**IFT140 S939P versus wild-type IFT140 interactome in human HEK293 cells**

IFT140 belongs to intraflagellar transport complex A (IFT-A), which carries cargo from the ciliary tip back to the base. Disease-associated missense variants in IFT140 cause a spectrum of ciliopathies. Tagged IFT140 carrying the S939P substitution, in the protein's tetratricopeptide-repeat region, was compared with tagged wild-type IFT140 after Strep-Tactin purification from stably expressing HEK293 cells.

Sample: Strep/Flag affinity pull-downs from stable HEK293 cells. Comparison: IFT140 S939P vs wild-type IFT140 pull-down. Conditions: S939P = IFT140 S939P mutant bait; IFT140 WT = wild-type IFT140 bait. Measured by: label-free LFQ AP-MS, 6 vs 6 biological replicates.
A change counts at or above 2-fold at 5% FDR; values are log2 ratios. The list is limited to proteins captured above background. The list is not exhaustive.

Of 3235 proteins tested, none was higher and 4 lower in “S939P” than in “IFT140 WT”.

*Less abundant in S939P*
- WDR35, WD repeat-containing protein 35 [-1.5, 6/6 agree]
- TTC21B, Tetratricopeptide repeat protein 21B [-1.5, 6/6 agree]
- IFT122, Intraflagellar transport protein 122 homolog [-1.2, 6/6 agree]
- WDR19, WD repeat-containing protein 19 [-1.0, 6/6 agree]

Four other IFT-A subunits, WDR35, TTC21B, IFT122 and WDR19, are recovered less with the S939P bait, each about two- to three-fold lower.